# mRNA-bound proteins of mouse mIMCD-3 cells under hypoxia: UV-crosslinked versus non-crosslinked oligo-dT capture

Mouse mIMCD-3 kidney collecting duct cells were kept under low oxygen and labelled with 4-thiouridine. Proteins were covalently attached to mRNA with UVA crosslinking, and the polyadenylated RNA was captured on oligo-dT beads. Cells handled identically but not crosslinked provide the background control. Proteins enriched in the crosslinked samples are those bound directly to mRNA in hypoxic cells.

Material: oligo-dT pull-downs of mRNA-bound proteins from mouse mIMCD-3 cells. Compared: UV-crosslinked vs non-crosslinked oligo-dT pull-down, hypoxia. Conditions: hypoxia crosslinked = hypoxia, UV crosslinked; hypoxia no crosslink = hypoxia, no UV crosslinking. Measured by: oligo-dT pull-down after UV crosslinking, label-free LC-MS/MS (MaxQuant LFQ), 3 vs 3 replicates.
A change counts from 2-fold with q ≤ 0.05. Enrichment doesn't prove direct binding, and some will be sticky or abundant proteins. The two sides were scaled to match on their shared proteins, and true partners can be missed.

Of 383 proteins tested, 92 were enriched.

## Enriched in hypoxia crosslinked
gene	description	fold change	replicates agreeing	q
Eif4h	Eukaryotic translation initiation factor 4H	12x	3/3	0.003
Snd1	Staphylococcal nuclease domain-containing protein 1	8.8x	3/3	0.005
Fyttd1	UAP56-interacting factor	8.6x	2/2	0.009
Eif3c	Eukaryotic translation initiation factor 3 subunit C	8.1x	3/3	0.005
Ybx3	Y-box-binding protein 3	7.4x	3/3	0.005
Slirp	SRA stem-loop-interacting RNA-binding protein, mitochondrial	6.5x	2/2	0.009
Purb	Transcriptional regulator protein Pur-beta	6.5x	2/2	0.01
Rps28	Small ribosomal subunit protein eS28	6.3x	2/2	0.009
Cpeb4	Cytoplasmic polyadenylation element-binding protein 4	6.3x	3/3	0.005
Pura	Transcriptional activator protein Pur-alpha	6.2x	2/2	0.01
Eif4b	Eukaryotic translation initiation factor 4B	5.6x	3/3	0.005
Heatr1	HEAT repeat-containing protein 1	5.5x	2/2	0.01
Igf2bp2	Insulin-like growth factor 2 mRNA-binding protein 2	5.4x	3/3	0.006
Alyref	THO complex subunit 4	5.4x	3/3	0.005
Nsun2	RNA cytosine C(5)-methyltransferase NSUN2	5.4x	2/2	0.01
G3bp1	Ras GTPase-activating protein-binding protein 1	5.2x	3/3	0.006
Fxr2	RNA-binding protein FXR2	5.1x	3/3	0.006
Raly	HnRNP-associated with lethal yellow	4.9x	3/3	0.005
Ptbp2	Polypyrimidine tract-binding protein 2	4.9x	3/3	0.02
Tia1	Cytotoxic granule associated RNA binding protein TIA1	4.6x	3/3	0.01
Ybx1	Y-box-binding protein 1	4.2x	3/3	0.006
Eif4a1	Eukaryotic initiation factor 4A-I	4.2x	3/3	0.008
Igf2bp3	Insulin-like growth factor 2 mRNA-binding protein 3	4.2x	3/3	0.01
Nifk	MKI67 FHA domain-interacting nucleolar phosphoprotein	4.1x	3/3	0.007
Fmr1	Fragile X messenger ribonucleoprotein 1	4.1x	3/3	0.009
Rpl27a	Large ribosomal subunit protein uL15	4.1x	2/2	0.02
Tial1	Nucleolysin TIAR	4.1x	3/3	0.009
Ubap2l	Ubiquitin-associated protein 2-like	4x	3/3	0.009
Rps10	Small ribosomal subunit protein eS10	4x	3/3	0.01
Larp4	La-related protein 4	4x	3/3	0.009
Mov10	Putative helicase MOV-10	4x	3/3	0.008
Rps13	Small ribosomal subunit protein uS15	4x	3/3	0.009
Lsm14a	Protein LSM14 homolog A	4x	2/2	0.02
Grsf1	G-rich sequence factor 1	3.8x	2/2	0.02
Poldip3	Polymerase delta-interacting protein 3	3.7x	2/2	0.02
Api5	Apoptosis inhibitor 5	3.7x	2/2	0.02
Pum2	Pumilio homolog 2	3.6x	3/3	0.009
Ssb	Lupus La protein homolog	3.4x	3/3	0.01
Ptbp3	Polypyrimidine tract-binding protein 3	3.4x	3/3	0.009
Fubp3	Far upstream element (FUSE) binding protein 3	3.3x	3/3	0.009
Rbm22	Pre-mRNA-splicing factor RBM22	3.2x	3/3	0.04
Eif3a	Eukaryotic translation initiation factor 3 subunit A	3.2x	3/3	0.01
Fxr1	RNA-binding protein FXR1	3.1x	3/3	0.01
Serbp1	SERPINE1 mRNA-binding protein 1	3.1x	3/3	0.02
Pspc1	Paraspeckle component 1	3.1x	2/2	0.04
Caprin1	Caprin-1	3.1x	3/3	0.02
Hnrnpu	Heterogeneous nuclear ribonucleoprotein U	3.1x	3/3	0.02
Rps3	Small ribosomal subunit protein uS3	2.9x	3/3	0.02
Syncrip	Heterogeneous nuclear ribonucleoprotein Q	2.9x	3/3	0.02
Rsl1d1	Ribosomal L1 domain-containing protein 1	2.8x	3/3	0.02
Rps19	Small ribosomal subunit protein eS19	2.8x	3/3	0.02
Hdlbp	Vigilin	2.8x	3/3	0.02
Hnrnpd	Heterogeneous nuclear ribonucleoprotein D0	2.8x	3/3	0.02
Upf1	Regulator of nonsense transcripts 1	2.8x	3/3	0.02
Hnrnpa0	Heterogeneous nuclear ribonucleoprotein A0	2.7x	3/3	0.02
Fubp1	Far upstream element-binding protein 1	2.5x	3/3	0.01
Znf326	DBIRD complex subunit ZNF326	2.5x	3/3	0.03
G3bp2	Ras GTPase-activating protein-binding protein 2	2.5x	3/3	0.04
Rbm6	RNA binding motif protein 6	2.5x	3/3	0.02
Csde1	Cold shock domain-containing protein E1	2.5x	3/3	0.02
Elavl1	ELAV-like protein 1	2.5x	3/3	0.02
Ddx39a	ATP-dependent RNA helicase DDX39A	2.4x	3/3	0.03
Zc3hav1	Zinc finger CCCH-type antiviral protein 1	2.4x	3/3	0.04
Hnrnpul2	Heterogeneous nuclear ribonucleoprotein U-like protein 2	2.4x	3/3	0.02
Ptcd3	Small ribosomal subunit protein mS39	2.4x	3/3	0.03
Hnrnpf	Heterogeneous nuclear ribonucleoprotein F	2.4x	3/3	0.01
Pcbp2	Poly(rC)-binding protein 2	2.4x	3/3	0.03
Hnrnpa3	Heterogeneous nuclear ribonucleoprotein A3	2.4x	3/3	0.02
Hnrnpab	Heterogeneous nuclear ribonucleoprotein A/B	2.4x	3/3	0.02
Hnrnpl	Heterogeneous nuclear ribonucleoprotein L	2.3x	3/3	0.03
Srsf1	Serine/arginine-rich splicing factor 1	2.3x	3/3	0.03
Aqr	RNA helicase aquarius	2.3x	3/3	0.04
Hnrnpll	Heterogeneous nuclear ribonucleoprotein L-like	2.3x	3/3	0.02
Ddx21	Nucleolar RNA helicase 2	2.2x	3/3	0.02
Rrp12	RRP12-like protein	2.2x	3/3	0.03
Chtop	Chromatin target of PRMT1 protein	2.1x	3/3	0.02
Lrpprc	Leucine-rich PPR motif-containing protein, mitochondrial	2x	3/3	0.04
Wdr46	WD repeat-containing protein 46	2x	3/3	0.04

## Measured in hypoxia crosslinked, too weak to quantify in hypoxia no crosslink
gene	protein name	replicates detected
Rps26	Small ribosomal subunit protein eS26	3/3
Raver1	Ribonucleoprotein PTB-binding 1	3/3
Eif3g	Eukaryotic translation initiation factor 3 subunit G	3/3
Utp15	U3 small nucleolar RNA-associated protein 15 homolog	3/3
Lsm14b	Protein LSM14 homolog B	3/3
Fbll1	RNA 2'-O-methyltransferase FBLL1	3/3
Safb	Scaffold attachment factor B1	3/3
Mbnl1	Muscleblind like splicing regulator 1	3/3
Nufip2	FMR1-interacting protein NUFIP2	3/3
Rbfox2	RNA binding protein fox-1 homolog 2	3/3
Casc3	Protein CASC3	3/3
Ubap2	Ubiquitin-associated protein 2	3/3
Rrp8	Ribosomal RNA-processing protein 8	3/3
Apobec3	DNA dC->dU-editing enzyme APOBEC-3	3/3

Translation initiation factors (eIF4H, eIF3C, eIF4B, eIF4A1), Y-box proteins and Pur-alpha and Pur-beta are strongly enriched. So are several proteins associated with stress granules, such as G3BP1, TIA1, TIAR, UBAP2L and the FMR1 family. Some small ribosomal subunit proteins, which contact mRNA within the ribosome, also appear. So does SLIRP, which binds polyadenylated mitochondrial mRNAs that oligo-dT also captures.